Title: TG 18:0_44:10

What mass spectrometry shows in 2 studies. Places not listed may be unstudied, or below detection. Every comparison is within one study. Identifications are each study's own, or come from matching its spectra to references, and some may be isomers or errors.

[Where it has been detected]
• liver (Mus musculus)  1 study
• liver tumor (Mus musculus)  1 study

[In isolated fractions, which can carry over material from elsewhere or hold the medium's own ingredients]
• SH-SY5Y cells, endolysosomes (Homo sapiens)  1 study

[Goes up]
• high fat diet vs control diet, both PBS injected — liver of adult male C57BL/6N mice — 10x (n=4)
• tumor vs adjacent liver, high fat diet with diethylnitrosamine — hepatocellular carcinoma tumor tissue of adult male C57BL/6N mice vs liver of adult male C57BL/6N mice — 7.4x (n=4)